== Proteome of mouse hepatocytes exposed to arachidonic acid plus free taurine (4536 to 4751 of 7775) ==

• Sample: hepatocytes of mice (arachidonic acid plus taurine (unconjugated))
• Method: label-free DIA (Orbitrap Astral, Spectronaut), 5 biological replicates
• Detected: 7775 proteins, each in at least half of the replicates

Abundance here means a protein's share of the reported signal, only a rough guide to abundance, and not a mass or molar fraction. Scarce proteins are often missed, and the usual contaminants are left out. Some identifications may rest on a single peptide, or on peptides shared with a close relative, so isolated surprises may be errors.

Peak1: 5.2 ppm; Cmtm6: 5.2 ppm; Dock6: 5.2 ppm; Smyd2: 5.2 ppm; Cryzl1: 5.2 ppm; Thbs1: 5.2 ppm; Mapre2: 5.2 ppm; Rcor1: 5.2 ppm; Smpdl3a: 5.2 ppm; Ankrd54: 5.2 ppm; Tmem245: 5.2 ppm; Sumf2: 5.1 ppm; Nr3c1: 5.1 ppm; Stradb: 5.1 ppm; Gatm: 5.1 ppm; Acyp1: 5.1 ppm; Osbpl1a: 5.1 ppm; Arl15: 5.1 ppm; Arb2a: 5.1 ppm; Ccn1: 5.1 ppm.
Prkca: 5.1 ppm; Prkd3: 5.1 ppm; Dusp23: 5.1 ppm; Mtmr1: 5.1 ppm; Zfp407: 5.1 ppm; Cdk17: 5.1 ppm; Bid: 5.1 ppm; Smndc1: 5.1 ppm; Camsap2: 5.1 ppm; Ggact: 5.1 ppm; Cyp2c38: 5.1 ppm; Cog2: 5.1 ppm; Gga2: 5.1 ppm; Habp4: 5.1 ppm; Cbx5: 5.1 ppm; Notch2: 5.1 ppm; Gtpbp10: 5.1 ppm; Ints9: 5.1 ppm; Vmn1r68: 5.1 ppm; Mgme1: 5.1 ppm.
Vrk1: 5.1 ppm; Cnnm3: 5.1 ppm; Ngly1: 5.1 ppm; Nfyb: 5.1 ppm; Yap1: 5.1 ppm; Tyk2: 5.1 ppm; Rpa2: 5.1 ppm; Rabl6: 5.1 ppm; Ciao2b: 5.1 ppm; Pts: 5.1 ppm; Shoc2: 5 ppm; B4galt7: 5 ppm; Wdr20: 5 ppm; Dnajc28: 5 ppm; Dap: 5 ppm; Cd274: 5 ppm; Serac1: 5 ppm; Uap1: 5 ppm; Rbfox2: 5 ppm; Tmf1: 5 ppm.
Adcy9: 5 ppm; Creb1: 5 ppm; Reps2: 5 ppm; Klkb1: 5 ppm; Noct: 5 ppm; Itgb5: 5 ppm; Cog5: 5 ppm; Dimt1: 5 ppm; Evi5: 5 ppm; Usp3: 5 ppm; Pofut2: 5 ppm; Q8BN57 (Protein C3orf33 homolog): 5 ppm; Fcho2: 5 ppm; Pip4k2b: 5 ppm; Dnajc16: 5 ppm; Pfas: 5 ppm; Cog1: 5 ppm; Ccdc9: 5 ppm; Znf148: 4.9 ppm; Gtf3c3: 4.9 ppm.
Igfals: 4.9 ppm; Zng1: 4.9 ppm; Znf598: 4.9 ppm; Mrtfb: 4.9 ppm; Tnpo2: 4.9 ppm; Pfdn5: 4.9 ppm; Map1lc3b: 4.9 ppm; Cd2bp2: 4.9 ppm; Mak16: 4.9 ppm; Tcea3: 4.9 ppm; Cdc42ep4: 4.9 ppm; Ppfia1: 4.9 ppm; Smim12: 4.9 ppm; Mettl9: 4.9 ppm; Znf592: 4.9 ppm; Gm7694: 4.9 ppm; Ssh3: 4.9 ppm; C8b: 4.9 ppm; Rbks: 4.9 ppm; Ranbp3: 4.9 ppm.
Rpl39: 4.9 ppm; Epb41l4b: 4.9 ppm; Zc3h15: 4.9 ppm; Dapk1: 4.9 ppm; Mterf4: 4.9 ppm; Nrf1: 4.9 ppm; Slc44a2: 4.9 ppm; Ntpcr: 4.9 ppm; Q9CWB7 (Glutaredoxin-like protein C5orf63 homolog): 4.9 ppm; Gripap1: 4.9 ppm; Kdm5a: 4.9 ppm; Cda: 4.9 ppm; Sae1: 4.9 ppm; Rap2b: 4.9 ppm; Atp2c1: 4.8 ppm; Tatdn1: 4.8 ppm; Il18bp: 4.8 ppm; Rpp38: 4.8 ppm; Fam114a2: 4.8 ppm; Pecam1: 4.8 ppm.
Stard3nl: 4.8 ppm; Errfi1: 4.8 ppm; Upf2: 4.8 ppm; Q8C3W1 (Uncharacterized protein C1orf198 homolog): 4.8 ppm; Cnot3: 4.8 ppm; Ltn1: 4.8 ppm; Aig1: 4.8 ppm; Exoc5: 4.8 ppm; Nectin1: 4.8 ppm; Nol8: 4.8 ppm; Gxylt1: 4.8 ppm; Hs2st1: 4.8 ppm; Tsku: 4.8 ppm; Ctdnep1: 4.8 ppm; Igkc: 4.8 ppm; Acp5: 4.8 ppm; Camk2g: 4.8 ppm; Dhx16: 4.8 ppm; Alg1: 4.8 ppm; Rapgef4: 4.8 ppm.
Ercc3: 4.8 ppm; Slc35b3: 4.8 ppm; Rilp: 4.7 ppm; Slc35e3: 4.7 ppm; Ptpn11: 4.7 ppm; Xpot: 4.7 ppm; Psmd10: 4.7 ppm; Atpsckmt: 4.7 ppm; Esf1: 4.7 ppm; Mob2: 4.7 ppm; Strn4: 4.7 ppm; Shfl: 4.7 ppm; Ifi205a: 4.7 ppm; Dr1: 4.7 ppm; Ccnk: 4.7 ppm; Spg11: 4.7 ppm; Rab23: 4.7 ppm; Ddx10: 4.7 ppm; Exoc2: 4.7 ppm; Ctc1: 4.7 ppm.
Gcnt2: 4.7 ppm; Commd3: 4.7 ppm; Cox14: 4.7 ppm; Rb1cc1: 4.7 ppm; Pum2: 4.7 ppm; Zmat2: 4.7 ppm; Nmd3: 4.7 ppm; Ppp6r1: 4.7 ppm; Ttc7b: 4.7 ppm; Commd10: 4.7 ppm; Tbc1d13: 4.7 ppm; Ints6: 4.7 ppm; Trir: 4.7 ppm; Vcam1: 4.7 ppm; Tars3: 4.7 ppm; Mettl27: 4.7 ppm; Ldlrap1: 4.7 ppm; Q9D7E4 (UPF0449 protein C19orf25 homolog): 4.6 ppm; Polrmt: 4.6 ppm; Ralgapb: 4.6 ppm.
Atp8b1: 4.6 ppm; Otud4: 4.6 ppm; Rexo4: 4.6 ppm; Rnd3: 4.6 ppm; Kdm2a: 4.6 ppm; Tsc22d2: 4.6 ppm; Nufip2: 4.6 ppm; Gmeb2: 4.6 ppm; Itga9: 4.6 ppm; Ggct: 4.6 ppm; Rab12: 4.6 ppm; Nae1: 4.6 ppm; Riok3: 4.6 ppm; Ddx49: 4.6 ppm; Vps4a: 4.6 ppm; Akap8l: 4.6 ppm; Gbp3: 4.6 ppm; Baz1a: 4.6 ppm; Rnf126: 4.6 ppm; Ptk2: 4.6 ppm.
Cldn5: 4.6 ppm; Wwp1: 4.6 ppm; Trmt1: 4.6 ppm; Gba2: 4.6 ppm; Plcb3: 4.6 ppm; Casp7: 4.6 ppm; Fcf1: 4.6 ppm; Coa5: 4.6 ppm; Pkn2: 4.6 ppm; Nelfa: 4.6 ppm; Tfb2m: 4.6 ppm; Snx8: 4.6 ppm; Tmem35b: 4.6 ppm; Borcs5: 4.6 ppm; Nop53: 4.6 ppm; Hmgb3: 4.6 ppm.